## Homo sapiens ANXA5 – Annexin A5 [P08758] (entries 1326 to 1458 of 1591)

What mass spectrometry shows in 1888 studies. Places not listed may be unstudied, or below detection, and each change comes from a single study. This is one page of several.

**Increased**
• Barrett's esophagus vs normal esophagus [esophageal biopsies from humans]: 3.4× (n=5)
• doxycycline-induced EWSR1-FLI1 knockdown vs untreated [human EW-22 Ewing sarcoma cells with doxycycline-inducible EWSR1-FLI1 shRNA]: 1.5× (n=3)
• doxycycline-induced EWSR1-ERG knockdown vs untreated [human EW-3 Ewing sarcoma cells with doxycycline-inducible EWSR1-ERG shRNA]: 1.8× (n=3)
• cerebral amyloid angiopathy vs non-demented controls (Braak 0-3) [frontal cortex tissue homogenates from human donors]: 1.7× (n=5)
• C9ORF72 frontotemporal dementia vs control [synaptosomes from postmortem human frontal cortex]: 1.6× (n=10)
• differentiated glioma cells vs glioma stem-like cells [conditioned medium of patient-derived human glioblastoma cell lines MGG4, MGG6 and MGG8]: 5.8× (n=3)
• 5 µM FRB44 vs untreated [patient-derived GNS166 glioma stem cells cultured as adherent neural stem cell cultures]: 2.3× (n=4)
• 5 µM FRB56 vs untreated [patient-derived GNS166 glioma stem cells cultured as adherent neural stem cell cultures]: 2.1× (n=4)
• YRDC knockdown vs control knockdown, both in high threonine medium [human GSC456 glioblastoma stem cells]: 1.8× (n=4)
• chloroquine vs untreated [human Hap1 cells]: 1.3× (n=2)
• gefitinib-resistant HCC827/GR vs parental HCC827 [human HCC827 lung adenocarcinoma cells]: 1.9× (n=3)
• CSC-enriched spheroids in serum-free 3D culture vs adherent parental cells in serum-containing medium [human HCT116 colorectal cancer cells]: 2.2× (n=3)
• heat shock vs control [crude chromatin fraction of human HEK293 cells]: 7.7× (n=3)
• heat shock followed by recovery vs control [crude chromatin fraction of human HEK293 cells]: 5.9× (n=3)
• E326K GCase overexpression vs empty vector [human Flp-In T-REx HEK293 cells inducibly expressing V5-FLAG-tagged GCase or empty vector]: 1.5× (n=2)
• L444P GCase overexpression vs empty vector [human Flp-In T-REx HEK293 cells inducibly expressing V5-FLAG-tagged GCase or empty vector]: 1.4× (n=2)
• chronic heat stress 39 °C for 4 days vs 37 °C, Hsp90α knockout [human HEK293T cells]: 1.5× (n=3)
• day 12 of hepatogenic differentiation vs day 0 undifferentiated [human induced pluripotent stem cells undergoing hepatogenic differentiation]: 2.8× (n=4)
• day 12 of HC3X differentiation vs day 0 undifferentiated [human induced pluripotent stem cells undergoing hepatogenic differentiation]: 3.7× (n=4)
• day 20 of HC3X differentiation vs day 0 undifferentiated [human induced pluripotent stem cells undergoing hepatogenic differentiation]: 3.7× (n=4)
• tangle-bearing neurons from Alzheimer's disease vs control neurons [laser-microdissected hippocampal neurons (CA1 and subiculum) from post-mortem human brain]: 1.7× (n=11)
• venetoclax-azacitidine resistant subline vs parental [human HL-60 acute myeloid leukemia cells]: 1.6× (n=4)
• ionizing radiation-induced senescence vs proliferating cells [human hTERT RPE-1 retinal pigment epithelial cells]: 1.5× (n=4)
• SARS-CoV infection (48 h) vs mock [human Huh7 hepatoma cells]: 1.3× (n=3)
• Zika virus infection vs mock, in empty-vector control cells [human Huh7.5 hepatoma cells transduced with lentivirus]: 1.8× (n=4)
• dengue virus 2 infection vs mock, in empty-vector control cells [human Huh7.5 hepatoma cells transduced with lentivirus]: 1.8× (n=5)
• day 7 vs day 0 of differentiation [human imBMEP-A immortalized bone marrow erythroid progenitor cells]: 18× (n=8)
• induced hepatocytes vs iPSCs, both control [induced hepatocytes differentiated from human iPSCs in culture vs human induced pluripotent stem cells]: 3.2× (n=5)
• differentiation time point 10 vs time point 1 [human iPSC-derived NGN2-induced glutamatergic neurons]: 1.9× (n=2)
• day 1 vs day 0 of neuronal differentiation [H9 human embryonic stem cells differentiating into induced neurons by NGN2 induction]: 1.5× (n=2)
• day 2 vs day 0 of neuronal differentiation [H9 human embryonic stem cells differentiating into induced neurons by NGN2 induction]: 1.9× (n=2)
• day 4 vs day 0 of neuronal differentiation [H9 human embryonic stem cells differentiating into induced neurons by NGN2 induction]: 1.5× (n=2)
• day 10 vs day 0 of neuronal differentiation [H9 human embryonic stem cells differentiating into induced neurons by NGN2 induction]: 1.3× (n=2)
• day 7 of neuronal induction vs undifferentiated iPSCs [human iPSC-derived cells carrying doxycycline-inducible NGN2, cultured feeder-free]: 2.4× (n=3)
• day 14 of neuronal induction vs undifferentiated iPSCs [human iPSC-derived cells carrying doxycycline-inducible NGN2, cultured feeder-free]: 1.8× (n=3)
• iPSC-derived endothelial cells (day 21) vs undifferentiated iPSCs [human iPSC-derived endothelial cells vs human induced pluripotent stem cells]: 3.7× (n=3)
• day 17 of differentiation vs day 0 [human induced pluripotent stem cells differentiated into keratinocytes in culture]: 2.1× (n=5)
• day 3 of neuronal differentiation vs undifferentiated iPSCs [human KOLF2.1J iPSCs differentiated into neurons in culture]: 1.8× (n=5)
• day 1 vs day 0 of doxycycline-induced NGN3 differentiation [human NGN3-inducible iPSC-derived neurons (NGN3m line) differentiated in culture]: 2.2× (n=3)
• day 3 vs day 0 of doxycycline-induced NGN3 differentiation [human NGN3-inducible iPSC-derived neurons (NGN3m line) differentiated in culture]: 2.9× (n=3)
• day 4 of differentiation vs day 0 iPSCs [human Ff-I01 iPSCs differentiated into hepatocyte-like cells in 2D culture]: 3.1× (n=2)
• day 7 of differentiation vs day 0 iPSCs [human Ff-I01 iPSCs differentiated into hepatocyte-like cells in 2D culture]: 2.1× (n=3)
• day 9 of differentiation vs day 0 iPSCs [human Ff-I01 iPSCs differentiated into hepatocyte-like cells in 2D culture]: 1.8× (n=3)
• day 11 of differentiation vs day 0 iPSCs [human Ff-I01 iPSCs differentiated into hepatocyte-like cells in 2D culture]: 2× (n=3); this study has 3 more such comparisons
• PMA vs untreated, in SNORD127-inactivated cells [human K562 cells with SNORD127 gene inactivated]: 2.5× (n=3)
• PMA vs untreated, in SNORD98-inactivated cells [human K562 cells with SNORD98 gene inactivated]: 1.7× (n=4)
• MYLIP knockdown vs non-targeting control [lysosomes isolated by Lyso-IP from human K562 CRISPRi cells (total lysosomal extract)]: 1.3× (n=3)
• ATP6V1E1 knockdown vs non-targeting control [lysosomes isolated by Lyso-IP from human K562 CRISPRi cells (total lysosomal extract)]: 2× (n=3)
• day 34 vs day 22 of differentiation [kidney organoids differentiated from human induced pluripotent stem cells]: 2.4× (n=3)
• severe alcohol-related hepatitis vs healthy liver [RIPA-soluble protein fraction of human liver tissue]: 3.3× (n=11)
• alcohol-related cirrhosis vs healthy liver [RIPA-soluble protein fraction of human liver tissue]: 2.2× (n=11)
• severe alcohol-related hepatitis vs alcohol-related cirrhosis [RIPA-soluble protein fraction of human liver tissue]: 1.5× (n=12)
• severe alcohol-related hepatitis vs healthy liver [RIPA-insoluble protein fraction of human liver tissue]: 5.1× (n=11)
• severe alcohol-related hepatitis vs alcohol-related cirrhosis [RIPA-insoluble protein fraction of human liver tissue]: 1.8× (n=11)
• 10 nM R1881 vs ethanol vehicle [human LNCaP cells grown in charcoal-stripped serum medium]: 1.9× (n=3)
• CL1-5 cell line vs CL1-0 cell line [membrane proteins from human lung adenocarcinoma cell lines]: 11× (n=3)
• M1 macrophages vs monocytes [monocyte-derived myeloid cells from healthy human blood donors vs monocytes from healthy human blood donors]: 1.6× (n=3)
• M2 macrophages vs monocytes [monocyte-derived myeloid cells from healthy human blood donors vs monocytes from healthy human blood donors]: 1.5× (n=3)
• TGF-β1 (10 days) vs untreated [human MCF10A cells]: 1.5× (n=2)
• co-culture with neural progenitor cells vs spheroids alone [human MCF-7 breast cancer cells FACS-sorted from 3D spheroids]: 2.1× (n=4)
• MDA-MB-231 triple-negative breast cancer cells vs non-tumorigenic MCF-10A cells [human MDA-MB-231 breast cancer cells vs human MCF-10A breast epithelial cells]: 1.7× (n=9)
• doxycycline-induced EWSR1-FLI1 knockdown vs untreated [human MHH-ES-1 Ewing sarcoma cells with doxycycline-inducible EWSR1-FLI1 shRNA]: 1.7× (n=3)
• MMP15 siRNA vs control siRNA [conditioned medium of human MIA PaCa-2 cells]: 1.6× (n=3)
• 0.5 µM azacytidine vs untreated [human MOLM-13 acute myeloid leukemia cells]: 1.6× (n=4)
• COX4I1 sgRNA vs control sgRNA [mitochondria isolated from human MOLM-13 Cas9-expressing leukemia cells]: 1.4× (n=3)
• 100 nM crenolanib vs DMSO control [human MOLM-14 acute myeloid leukemia cells]: 1.3× (n=3)
• interferon gamma (M1 polarisation) vs M-CSF-only control [surface proteins of human monocyte-derived macrophages differentiated in culture from CD14+ blood monocytes]: 2.6× (n=2)
• interleukin-4 (M2a polarisation) vs M-CSF-only control [surface proteins of human monocyte-derived macrophages differentiated in culture from CD14+ blood monocytes]: 2.9× (n=2)
• neural progenitor cells vs pluripotent stem cells [neural progenitor cells differentiated from human induced pluripotent stem cells vs human induced pluripotent stem cells]: 1.5× (n=6)
• day 120 vs day 40 in hSYN1::dTomato+ neurons [hSYN1::dTomato-positive cells FACS-sorted from telencephalic organoids grown from human H9 dual reporter stem cells]: 1.3× (n=3)
• JWJ-01-306 (5 days) vs DMSO [human pancreatic ductal adenocarcinoma cells]: 1.6× (n=3)
• PC3 prostate cancer cells vs benign RWPE-1 cells, both in MEM [human PC3 prostate cancer cells vs human RWPE-1 benign prostate epithelial cells]: 3.1× (n=3)
• fragile X syndrome vs control [neurons differentiated from human pluripotent stem cells]: 1.6× (n=4)
• doxycycline-induced EWSR1-FLI1 knockdown vs untreated [human RD-ES Ewing sarcoma cells with doxycycline-inducible EWSR1-FLI1 shRNA]: 1.8× (n=3)
• erythrocytes vs circulating reticulocytes [human erythrocytes isolated from peripheral blood vs human circulating reticulocytes isolated from peripheral blood]: 3.8× (n=4)
• day 8 vs day 0 of neuronal induction, 2D culture [human ReNcell neural stem cells differentiated into neurons]: 1.7× (n=2)
• day 18 vs day 0 of neuronal induction, 2D culture [human ReNcell neural stem cells differentiated into neurons]: 1.8× (n=2)
• day 8 vs day 0 of neuronal induction, 3D culture [human ReNcell neural stem cells differentiated into neurons]: 1.3× (n=2)
• palbociclib 6 days vs 2 days [human RPE1 cells arrested in G1 with palbociclib]: 1.4× (n=3)
• FT671 vs DMSO, undifferentiated [human SH-SY5Y neuroblastoma cells]: 1.6× (n=3)
• semantic dementia vs non-demented controls [laser-microdissected grey matter of temporal cortex from human post-mortem brain]: 1.9× (n=22)
• TNF plus cycloheximide (24 h) vs before treatment [culture supernatant of human THP-1 cells]: 1.9× (n=4)
• 40 nM bis-HTE-dd-cGAMP for 18 h vs untreated [human THP-1 monocytic cells]: 1.6× (n=4)
• PMA-differentiated M0 macrophages vs undifferentiated THP-1 monocytes [PMA-differentiated human THP-1 macrophages vs human THP-1 cells]: 3× (n=3)
• prostratin vs untreated [human U1 promonocytic cells latently infected with HIV-1]: 1.7× (n=3)
• H2O2 (60 min) vs untreated [chromatin fraction of human U2OS cells]: 1.6× (n=4)
• prostratin vs untreated [human U937 promonocytic cells]: 1.3× (n=3)
• Crohn's disease vs healthy controls [urine of human adults]: 2.1× (n=50)

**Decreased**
• 22Rv1 prostate cancer cells vs benign RWPE-1 cells, both in MEM [human 22Rv1 prostate cancer cells vs human RWPE-1 benign prostate epithelial cells]: 1.9× (n=3)
• dBET6-resistant vs parental [human A1847 ovarian cancer cells]: 1.5× (n=4)
• thalidomide-degrader-resistant vs parental [human A1847 ovarian cancer cells]: 1.7× (n=4)
• EBV infection (2 days) vs uninfected [primary B cells isolated from human peripheral blood and cultured]: 1.7× (n=3)
• EBV infection (4 days) vs uninfected [primary B cells isolated from human peripheral blood and cultured]: 2× (n=3)
• EBV infection (7 days) vs uninfected [primary B cells isolated from human peripheral blood and cultured]: 1.7× (n=3)
• EBV infection (14 days) vs uninfected [primary B cells isolated from human peripheral blood and cultured]: 1.5× (n=3)
• EBV infection (28 days) vs uninfected [primary B cells isolated from human peripheral blood and cultured]: 1.3× (n=3)
• triple-negative breast tumor vs matched adjacent non-tumor tissue [surgically resected breast tissue from patients with triple-negative breast cancer]: 1.7× (n=9)
• colorectal cancer tumor vs adjacent normal tissue [colon tissue from colorectal cancer patients]: 1.5× (n=45)
• wild-type anastellin (30 µM, 24 h) vs untreated [conditioned basal media from primary human coronary artery smooth muscle cells]: 4.4× (n=3)
• L37AY40A mutant anastellin (30 µM, 24 h) vs untreated [conditioned basal media from primary human coronary artery smooth muscle cells]: 2.3× (n=3)
• neurons vs neural progenitor cells [cortical neurons differentiated from human induced pluripotent stem cells vs neural progenitor cells differentiated from human induced pluripotent stem cells]: 4× (n=6)
• doxycycline-induced anti-PRSS35 shRNA vs anti-PRSS35 shRNA without doxycycline (DMSO) [extracellular matrix purified from cultured human dermal fibroblasts with inducible shRNA, treated with sorbitol]: 2.3× (n=3)
• 14 days of differentiation (PBS) vs undifferentiated [human neural stem cells differentiated in culture for 14 days vs human neural stem cells in culture]: 2.3× (n=3)
• invasive carcinoma vs FOXJ1-negative epithelium [laser-microdissected epithelial cells from human fallopian tube lesions and high-grade serous carcinoma]: 2.2× (n=6)
• V8 protease (24 h) vs vehicle control [culture medium of human HaCaT keratinocytes]: 2.7× (n=5)
• IL-1β vs vehicle control [culture medium of human HaCaT keratinocytes]: 2.6× (n=5)
• BRG1 knockout after 8 months vs early time point [human HCT116 colorectal cancer cells]: 1.3× (n=2)
• formalin fixation vs fresh-frozen, 120 min heat incubation [human HEK293 cells]: 4.5× (n=4)
• ATP5MG-tFT vs ILE-Deg-tFT expression [human HEK293 Flp-In T-REx cells]: 2.1× (n=4)
• 10 µM tebufenpyrad (24 h) vs DMSO solvent control [culture medium of differentiated human HepaRG cells]: 1.6× (n=3)
• HCMV infection (72 h) vs mock, in wild-type cells [human HFF-1 foreskin fibroblasts]: 1.5× (n=4)
• HCMV infection (72 h) vs mock, in ZAP knockout cells [human HFF-1 foreskin fibroblasts]: 1.5× (n=4)
• MG132 (from 2 h after infection) vs no MG132, in vaccinia virus infection at 12 h [human HFFF-TERT fibroblasts]: 1.3× (n=3)
• PSTK knockout vs wild type [human HT-1080 cells]: 1.7× (n=5)
• 5 uM alpha-amanitin (24 h) vs DMSO control [secretome (conditioned medium) of human Huh-7 cells]: 1.3× (n=2)
• PHLDA1 silencing vs control shRNA [human IMR-32 neuroblastoma cells stably transduced with shRNA lentivirus]: 1.8× (n=5)
• day 15 vs day 9 of differentiation [human iPSC-derived NGN2-induced glial-free excitatory neurons (igNeurons) differentiated from iPSCs]: 1.5× (n=3)
• day 40 neurons vs undifferentiated iPSCs [human iPSC-derived NGN2-induced glial-free excitatory neurons (igNeurons) differentiated from iPSCs]: 2.5× (n=3)
• aneurysm tissue without thrombus vs control aorta [infrarenal abdominal aorta tissue from human adults]: 2.2× (n=5)
• day 21 of neuronal differentiation vs undifferentiated iPSCs [human KOLF2.1J iPSCs differentiated into neurons in culture]: 1.7× (n=5)
• day 28 of neuronal differentiation vs undifferentiated iPSCs [human KOLF2.1J iPSCs differentiated into neurons in culture]: 2.1× (n=5)
• day 5 vs day 3 of doxycycline-induced NGN3 differentiation [human NGN3-inducible iPSC-derived neurons (NGN3m line) differentiated in culture]: 2× (n=3)
• chronic BRAF-inhibitor resistant vs parental, both DMSO-treated [human K029A melanoma cells]: 2.1× (n=3)
• differentiation day 3 (72 h) vs proliferating myoblasts (day -1) [immortalized human KM155C25 skeletal muscle satellite cells]: 1.6× (n=3)
• differentiation day 4 (96 h) vs proliferating myoblasts (day -1) [immortalized human KM155C25 skeletal muscle satellite cells]: 2× (n=3)
• hepatocellular carcinoma vs intrahepatic cholangiocarcinoma on normal liver [fresh-frozen tumour tissue from patients with liver or bile duct cancers]: 2.9× (n=6)
• lung adenocarcinoma vs matched adjacent normal lung [surgically resected lung tissue from lung adenocarcinoma patients]: 2.8× (n=22)
• squamous cell carcinoma vs adenocarcinoma [early-stage non-small cell lung cancer tumours]: 1.3× (n=32)
• large cell neuroendocrine carcinoma vs adenocarcinoma [early-stage non-small cell lung cancer tumours]: 1.4× (n=10)
• squamous cell carcinoma vs adenocarcinoma [primary non-small cell lung tumours from patients]: 1.6× (n=24)
• co-culture with MDA-MB-231 cells (24 h, Transwell) vs culture alone [human MCF7 breast cancer cells]: 1.3× (n=3)
• ruxolitinib vs untreated, both in hypoxia (1% O2) [mitochondria isolated from human MCF-7 cells]: 1.5×
• fixed for 24 h (0.1) vs fresh [single human MDA cells]: 1.6× (n=19)